# Homo sapiens STX18 (Syntaxin-18) (entries 1 to 262 of 525)

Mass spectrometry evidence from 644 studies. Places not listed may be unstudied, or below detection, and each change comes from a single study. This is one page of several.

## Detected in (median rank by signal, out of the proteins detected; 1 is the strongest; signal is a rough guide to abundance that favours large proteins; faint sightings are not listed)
* placenta barrier model	rank 840 of 7000 (1 study)
* proximal tubular epithelial cells	rank 1100 of 6400 (1 study)
* induced hepatocytes	rank 1100 of 5900 (1 study)
* Huh7 cells (Homo sapiens with Severe acute respiratory syndrome coronavirus 2)	rank 1400 of 7600 (1 study)
* lung microvascular endothelial cells	rank 1100 of 4600 (1 study)
* Huh7 cells (Homo sapiens with SARS coronavirus)	rank 1300 of 6500 (1 study)
* testis	rank 1400 of 5700 (1 study)
* germinal vesicle oocytes	rank 1500 of 6000 (1 study)
* transplanted colon organoids	rank 1400 of 4700 (1 study)
* HGEK-16 gingival keratinocytes (Homo sapiens with Aggregatibacter actinomycetemcomitans)	rank 1200 of 3300 (1 study)
* N/TERT-1 keratinocytes	rank 1800 of 6900 (1 study)
* OV231 cells	rank 1900 of 7200 (1 study)
* 2-cell embryo	rank 1800 of 6100 (1 study)
* 1BR3-hTERT cells	rank 2000 of 7400 (1 study)
* bladder cancer cell lines	rank 1600 of 4900 (1 study)
* GP2d cells	rank 1800 of 6200 (1 study)
* 293T cells	rank 2000 of 7600 (1 study)
* Huh7 cells (Homo sapiens with MERS coronavirus)	rank 2000 of 6900 (1 study)
* articular chondrocytes	rank 2000 of 7200 (1 study)
* 293T cells (Homo sapiens with Severe acute respiratory syndrome coronavirus 2)	rank 2100 of 7600 (1 study)
* HGEK-16 gingival keratinocytes (Homo sapiens with Aggregatibacter aphrophilus with Aggregatibacter actinomycetemcomitans)	rank 1400 of 3300 (1 study)
* GSC456 glioblastoma stem cells	rank 2100 of 7000 (1 study)
* mesenchymal stem cells	rank 2100 of 6900 (2 studies, 980 to 3100)
* HGEK-16 gingival keratinocytes (Homo sapiens with Aggregatibacter aphrophilus)	rank 1400 of 3300 (1 study)
* Huh7 cells	rank 2200 of 7900 (6 studies, 1300 to 4000)
* HGEK-16 gingival keratinocytes	rank 1400 of 3100 (1 study)
* pancreatic neuroendocrine neoplasm	rank 2100 of 7000 (1 study)
* prostate tumor orthograft (Homo sapiens with Mus musculus)	rank 1400 of 3000 (1 study)
* patient-derived tumoroids	rank 2100 of 6600 (1 study)
* TIG-3 cells	rank 2100 of 6700 (1 study)
* VL-17A cells	rank 2100 of 6100 (1 study)
* double-positive cells	rank 2000 of 5800 (1 study)
* CD8+ CAR-T cells	rank 2100 of 6400 (1 study)
* valve interstitial cells	rank 2300 of 7600 (1 study)
* MUTZ-3 cells	rank 1800 of 4200 (1 study)
* tumor	rank 2200 of 6200 (1 study)
* fibroblasts (Homo sapiens with human cytomegalovirus)	rank 2300 of 6600 (1 study)
* HFFF2 cells	rank 2300 of 6700 (1 study)
* neurons	rank 2100 of 5800 (1 study)
* KBM-7 cells	rank 2500 of 7500 (1 study)
* iPSC-derived neuronal cells	rank 2500 of 7600 (1 study)
* H4 cells	rank 2000 of 5100 (1 study)
* iPSC-derived macrophages	rank 2300 of 6400 (2 studies, 2200 to 2400)
* BE(2)-C cells	rank 2500 of 7400 (1 study)
* Panc 10.05 cells	rank 2200 of 5500 (1 study)
* pericytes (Homo sapiens with Severe acute respiratory syndrome coronavirus 2)	rank 2400 of 6500 (1 study)
* NCI-H929 cells	rank 2700 of 8500 (1 study)
* iPSC-derived neural cells	rank 2700 of 8300 (1 study)
* HT-1080 cells	rank 2400 of 6600 (4 studies, 2200 to 2700)
* telencephalic organoids	rank 2300 of 5900 (1 study)
* organotypic epidermis	rank 2400 of 6700 (1 study)
* Burkitt lymphoma tumor	rank 2100 of 4900 (1 study)
* glioblastoma cells	rank 2500 of 6900 (2 studies, 1600 to 3400)
* coronary artery smooth muscle cells	rank 1900 of 4000 (1 study)
* white matter	rank 2500 of 6900 (1 study)
* THP-1 macrophages (Homo sapiens with Vaccinia virus)	rank 2600 of 7200 (1 study)
* pericytes (Homo sapiens with Human immunodeficiency virus 1 with Severe acute respiratory syndrome coronavirus 2)	rank 2400 of 6500 (1 study)
* blood platelets	rank 1800 of 3700 (2 studies, 1600 to 2000)
* NCI-H1568 cells	rank 2600 of 7200 (1 study)
* HFFF-TERT fibroblasts (Homo sapiens with human cytomegalovirus)	rank 2300 of 5800 (1 study)
* dermal fibroblasts	rank 2300 of 5700 (9 studies, middle half 2100 to 3100)
* skeletal muscle myotubes	rank 1800 of 3600 (1 study)
* granulosa cells	rank 2100 of 4600 (3 studies, 1900 to 2800)
* metastatic pancreatic ductal adenocarcinoma tumor	rank 2600 of 7000 (1 study)
* SU.86.86 cells	rank 2800 of 7900 (1 study)
* LS1034 cells	rank 2800 of 7900 (1 study)
* blood	rank 1800 of 3400 (1 study)
* LS180 cells	rank 3300 of 11000 (1 study)
* adrenal medulla	rank 1600 of 2400 (1 study)
* foreskin fibroblasts	rank 2700 of 7200 (1 study)
* Mast97 cells	rank 3000 of 8700 (1 study)
* SK-MEL-2 cells	rank 2600 of 6600 (1 study)
* BJ fibroblasts	rank 1600 of 2500 (1 study)
* HFFF-TERT fibroblasts (Homo sapiens with Human betaherpesvirus 5)	rank 2700 of 7000 (2 studies, 2300 to 3000)
* MRC-5 cells (Homo sapiens with Simian adenovirus Y25 with Severe acute respiratory syndrome coronavirus 2)	rank 2500 of 5900 (1 study)
* pericytes	rank 2600 of 6500 (1 study)
* skeletal muscle	rank 2200 of 4700 (3 studies, 1100 to 3100)
* bone marrow mesenchymal stem cells	rank 2100 of 4400 (2 studies, 1100 to 3100)
* UM-UC-3 cells	rank 2100 of 4100 (2 studies, 1700 to 2400)
* DU145 cells	rank 2500 of 6200 (2 studies, 2000 to 3100)
* HFFF2 cells (Homo sapiens with Human betaherpesvirus 5)	rank 2600 of 6800 (1 study)
* MRC-5 cells	rank 2500 of 5900 (1 study)
* OE19 cells	rank 1800 of 3200 (1 study)
* blastocyst	rank 2400 of 5800 (1 study)
* TT cells	rank 2900 of 8100 (1 study)
* astrocytes (Homo sapiens with Human immunodeficiency virus 1 with Severe acute respiratory syndrome coronavirus 2)	rank 2400 of 5600 (1 study)
* BT40 cells	rank 2200 of 4600 (1 study)
* iPSC-derived cardiomyocytes	rank 2600 of 6200 (5 studies, 2100 to 3900)
* BT-20 cells	rank 2900 of 8100 (1 study)
* esophagus	rank 2500 of 6000 (1 study)
* Calu-3 cells	rank 2800 of 7400 (1 study)
* KYSE-270 cells	rank 3000 of 8300 (1 study)
* embryoid bodies	rank 2800 of 7200 (1 study)
* EA.hy926 cells	rank 2900 of 7900 (2 studies, 2300 to 3500)
* HEK293T cells	rank 2500 of 5800 (27 studies, middle half 2200 to 3400)
* kidney tubular epithelial cells	rank 3200 of 9200 (1 study)
* iPSC-derived astrocytes (Homo sapiens with JC polyomavirus)	rank 2900 of 7600 (1 study)
* liver spheroids	rank 2600 of 5900 (1 study)
* astrocytes	rank 2300 of 4800 (2 studies, 2100 to 2500)
* hTERT RPE-1 cells	rank 3000 of 7800 (2 studies, 1900 to 4000)
* adrenal gland	rank 2800 of 6900 (2 studies, 1700 to 3900)
* astrocytes (Homo sapiens with Severe acute respiratory syndrome coronavirus 2)	rank 2500 of 5600 (1 study)
* lung adenocarcinoma cells	rank 2800 of 7100 (2 studies, 2500 to 3200)
* A549-hACE2 cells (Homo sapiens with Severe acute respiratory syndrome coronavirus 2)	rank 2800 of 6700 (1 study)
* NALM-6 cells	rank 3100 of 8100 (1 study)
* A673 cells	rank 2700 of 6300 (1 study)
* A549-hACE2 cells	rank 2800 of 6700 (1 study)
* hepatic stellate cells	rank 2700 of 6400 (1 study)
* LM2 cells	rank 2900 of 7400 (1 study)
* T-ALL cells	rank 3000 of 7500 (1 study)
* tumor-associated macrophages	rank 2300 of 4700 (2 studies, 1100 to 3600)
* SK-MEL-147 cells	rank 3100 of 8000 (1 study)
* HaCaT cells (Homo sapiens with Human alphaherpesvirus 1)	rank 2600 of 5800 (1 study)
* cancer-associated fibroblasts	rank 2800 of 6700 (2 studies, 1400 to 4300)
* cultured adipocytes	rank 2700 of 6000 (1 study)
* RPMI-8226 cells	rank 2700 of 6200 (2 studies, 2500 to 2900)
* retinal pigment epithelium	rank 2900 of 7100 (1 study)
* occipital artery	rank 2300 of 4200 (1 study)
* iPSC-derived endothelial cells	rank 2900 of 6700 (1 study)
* colorectal cancer organoids	rank 2800 of 6300 (2 studies, 1800 to 3800)
* K029A cells	rank 2800 of 6600 (1 study)
* iPSC-derived astrocytes	rank 2900 of 6800 (4 studies, 2400 to 4700)
* AsPC-1 cells	rank 2900 of 6700 (1 study)
* HMy2.C1R cells	rank 3100 of 7700 (1 study)
* peripheral blood mononuclear cells	rank 2800 of 6300 (3 studies, 2500 to 3100)
* leukemic stem/progenitor cells	rank 3100 of 7800 (1 study)
* stem cell-derived cerebral organoids	rank 2600 of 5600 (1 study)
* HPAC cells	rank 2800 of 6100 (1 study)
* acute myeloid leukemia cells	rank 2300 of 4300 (1 study)
* A549 cells (Homo sapiens with Human adenovirus C serotype 5)	rank 2700 of 5600 (1 study)
* K562 cells	rank 3000 of 7000 (14 studies, middle half 2600 to 3600)
* SW1463 cells	rank 3300 of 8600 (1 study)
* stratum corneum	rank 2100 of 3500 (1 study)
* induced pluripotent stem cells	rank 3200 of 7700 (13 studies, middle half 2700 to 3500)
* C-28/I2 cells	rank 2200 of 3800 (1 study)
* iPSC-derived cardioids	rank 2500 of 4600 (1 study)
* anterior lens capsule	rank 2700 of 5500 (1 study)
* dermal microvascular endothelial cells	rank 2900 of 6500 (1 study)
* mesangial cells	rank 3000 of 6800 (1 study)
* mammary xenograft tumor (Homo sapiens with Mus musculus)	rank 3300 of 8100 (1 study)
* pancreatic cancer cell lines	rank 2200 of 3500 (1 study)
* Jurkat cells	rank 3100 of 7000 (10 studies, middle half 2500 to 3600)
* 143B cells	rank 2500 of 4500 (1 study)
* ARPE-19 cells	rank 3300 of 8300 (1 study)
* Ishikawa cells	rank 3000 of 6800 (1 study)
* Kasumi-1 cells	rank 2700 of 5200 (2 studies, 1900 to 3500)
* skin organoid epidermis	rank 3100 of 7100 (1 study)
* ovarian clear cell carcinoma cells	rank 2900 of 6100 (1 study)
* PSN1 cells	rank 3500 of 8900 (1 study)
* RH36 cells	rank 2400 of 4300 (1 study)
* PNT1A cells	rank 2700 of 5300 (1 study)
* SH-SY5Y cells	rank 3300 of 8000 (10 studies, middle half 2900 to 3400)
* midbrain organoids	rank 2900 of 6300 (1 study)
* HFFF-TERT fibroblasts	rank 3100 of 6900 (2 studies, 2700 to 3400)
* DAOY cells	rank 2900 of 5900 (2 studies, 2800 to 2900)
* H441 cells	rank 3200 of 7600 (3 studies, 1300 to 4400)
* mobilized peripheral blood CD34+ cells	rank 3400 of 8300 (1 study)
* cancer cell lines	rank 3100 of 6900 (2 studies, 1800 to 4400)
* HCT116 cells	rank 2900 of 6100 (22 studies, middle half 2500 to 3400)
* aortic smooth muscle cells	rank 2700 of 5300 (1 study)
* neural progenitor cells	rank 3200 of 7300 (3 studies, 2100 to 3300)
* myoblasts (Homo sapiens with Zika virus)	rank 2100 of 3300 (1 study)
* neutrophils	rank 2300 of 3800 (2 studies, 1300 to 3300)
* A549-ACE2 cells	rank 2800 of 5700 (2 studies, 2800 to 2900)
* H1299 cells	rank 3300 of 7500 (2 studies, 2200 to 4400)
* HFFF-TERT fibroblasts (Homo sapiens with Vaccinia virus)	rank 3100 of 6900 (2 studies, 2800 to 3500)
* embryonic stem cells	rank 3400 of 8100 (4 studies, 2400 to 3800)
* JJN-3 cells	rank 3500 of 8400 (1 study)
* osteoblasts	rank 3200 of 7100 (1 study)
* AGS cells	rank 2800 of 5300 (3 studies, 2600 to 3900)
* myoblasts	rank 2200 of 3400 (1 study)
* OCI-Ly1 cells	rank 3400 of 7900 (1 study)
* HEK293T cells (Homo sapiens with Severe acute respiratory syndrome coronavirus 2)	rank 2800 of 5200 (1 study)
* U2OS cells	rank 3300 of 7400 (9 studies, middle half 2900 to 3900)
* hepatocytes	rank 2600 of 4500 (5 studies, 1900 to 2900)
* MCF7 and T47D cells	rank 3300 of 7400 (1 study)
* breast tumor	rank 2900 of 5700 (2 studies, 2600 to 3200)
* ERα-CALUX cells	rank 2600 of 4700 (1 study)
* stem cell-derived islets	rank 2600 of 4700 (1 study)
* kidney	rank 3100 of 6400 (1 study)
* cerebral organoids	rank 3300 of 7200 (4 studies, 2100 to 4600)
* T cells	rank 2600 of 4400 (1 study)
* fibroblasts	rank 3200 of 6800 (5 studies, 2000 to 4200)
* THP-1 macrophages	rank 2900 of 5500 (4 studies, 2200 to 3700)
* MFM223 and MDA-MB-231 cells	rank 3200 of 6900 (1 study)
* synovial fibroblasts	rank 3000 of 6000 (1 study)
* OVCAR-8 cells	rank 3100 of 6300 (2 studies, 2900 to 3300)
* cardiac fibroblasts	rank 2400 of 3900 (1 study)
* 22Rv1 cells	rank 2800 of 5200 (5 studies, 2400 to 3100)
* prefrontal cortex	rank 3600 of 8500 (1 study)
* hESC-derived organoids	rank 3300 of 7200 (1 study)
* PC-3 cells	rank 3300 of 7000 (6 studies, 2700 to 4600)
* MOLT-4 cells	rank 2900 of 5600 (2 studies, 2600 to 3300)
* A549 cells (Homo sapiens with Influenza A virus)	rank 3700 of 8800 (2 studies, 3200 to 4200)
* HepG2 cells	rank 3200 of 6700 (17 studies, middle half 2800 to 3500)
* CHME3 cells	rank 2400 of 3800 (1 study)
* COR-L24 cells	rank 3600 of 8500 (1 study)
* iPSC-derived midbrain progenitor cells	rank 3200 of 6700 (1 study)
* Purkinje cells	rank 2300 of 3400 (1 study)
* glioma stem cells	rank 3700 of 8500 (2 studies, 3300 to 4100)
* MAST109 cells	rank 3700 of 8700 (1 study)
* colorectal tumor	rank 3600 of 8000 (2 studies, 2200 to 5000)
* colon	rank 2700 of 4400 (3 studies, 1700 to 3700)
* skin fibroblasts	rank 3000 of 5700 (3 studies, 1900 to 3900)
* NB1 cells	rank 3600 of 8300 (2 studies, 1900 to 5400)
* H460 cells	rank 3200 of 6500 (1 study)
* colon goblet cells	rank 3300 of 6800 (1 study)
* bone marrow plasma cells	rank 2800 of 4900 (2 studies, 2700 to 3000)
* endothelial cells	rank 2600 of 4300 (1 study)
* bone marrow mesenchymal stromal cells	rank 3100 of 5800 (1 study)
* pancreatic islets	rank 3100 of 5800 (2 studies, 2200 to 4000)
* Capan-2 cells	rank 2800 of 4900 (1 study)
* skin	rank 2900 of 5300 (2 studies, 2600 to 3300)
* A549-ACE2 cells (Homo sapiens with Severe acute respiratory syndrome coronavirus 2)	rank 2900 of 5200 (3 studies, 2800 to 3300)
* Caco-2 cells (Homo sapiens with Severe acute respiratory syndrome coronavirus 2)	rank 2900 of 5200 (3 studies, 2600 to 3500)
* liver	rank 3100 of 5800 (8 studies, middle half 2900 to 4000)
* WM239A cells	rank 3400 of 7200 (1 study)
* nasal epithelium ALI culture	rank 2700 of 4300 (1 study)
* cholangiocytes	rank 3500 of 7500 (1 study)
* iPSC-derived cortical neurons	rank 2800 of 4600 (1 study)
* colon organoids	rank 3500 of 7500 (1 study)
* KCNR cells	rank 3800 of 8700 (1 study)
* monocyte-derived macrophages	rank 3100 of 5700 (5 studies, 2100 to 3500)
* SNU-C5 cells (Homo sapiens with Escherichia coli)	rank 3900 of 9100 (1 study)
* HAP1 cells	rank 3500 of 7100 (9 studies, middle half 2600 to 4200)
* U-937 cells	rank 3200 of 6100 (4 studies, 2300 to 3800)
* head and neck squamous cell carcinoma tumor	rank 3900 of 9200 (1 study)
* LPS141 cells	rank 3700 of 8200 (1 study)
* perirhinal cortex	rank 2900 of 4900 (1 study)
* renal proximal tubular epithelial cells	rank 3600 of 7500 (1 study)
* SW480 cells	rank 3700 of 7900 (5 studies, 1900 to 6300)
* HSMM-C3 cells	rank 2600 of 4100 (1 study)
* HEK293 Flp-In cells	rank 3800 of 8400 (1 study)
* nasal epithelium ALI culture (Homo sapiens with Severe acute respiratory syndrome coronavirus 2)	rank 2700 of 4300 (1 study)
* lung	rank 4100 of 9800 (2 studies, 3800 to 4300)
* CD4+ T cells	rank 3600 of 7700 (2 studies, 1900 to 5300)
* renal proximal tubular epithelial cells (Homo sapiens with BK polyomavirus)	rank 3600 of 7500 (1 study)
* THP-1 cells	rank 3200 of 6100 (9 studies, middle half 2600 to 3800)
* MDA-MB-231 cells	rank 3300 of 6300 (14 studies, middle half 2600 to 3700)
* ovarian tumor	rank 3600 of 7700 (2 studies, 2800 to 4400)
* EOL-1 cells	rank 3200 of 5900 (1 study)
* temporal artery	rank 2700 of 4200 (1 study)
* tumor pericytes	rank 3100 of 5600 (1 study)
* dermal lymphatic endothelial cells	rank 2800 of 4600 (1 study)
* NCI-H2030 cells	rank 3300 of 6200 (1 study)
* SNU-C5 cells	rank 3700 of 8000 (1 study)
* fibroblasts (Homo sapiens with Murine respirovirus)	rank 3600 of 7300 (1 study)
* bronchial epithelial cells (Homo sapiens with Severe acute respiratory syndrome-related coronavirus)	rank 3100 of 5400 (1 study)
* keratinocytes	rank 2800 of 4500 (2 studies, 2300 to 3300)
* MM6 cells	rank 3200 of 5900 (1 study)
* gingival fibroblasts (Homo sapiens with Human alphaherpesvirus 1)	rank 3000 of 5200 (1 study)
* luminal progenitor cells	rank 3200 of 5800 (1 study)
* trophectoderm-like cells	rank 3900 of 8600 (1 study)
* Ramos cells	rank 3400 of 6700 (2 studies, 3000 to 3800)
* pleura	rank 3100 of 5500 (1 study)
* limbal epithelial stem cells	rank 2700 of 4100 (1 study)
* nasal mucosa	rank 2700 of 4000 (1 study)
* exocrine pancreas	rank 3200 of 5800 (2 studies, 3000 to 3500)
* MCF10A cells	rank 3600 of 7300 (4 studies, 2700 to 5200)
* SNU-423 cells	rank 3400 of 6600 (1 study)
* iPSC-derived myoblasts	rank 3200 of 5700 (1 study)
* bronchial epithelial cells (Homo sapiens with Severe acute respiratory syndrome coronavirus 2)	rank 3100 of 5400 (1 study)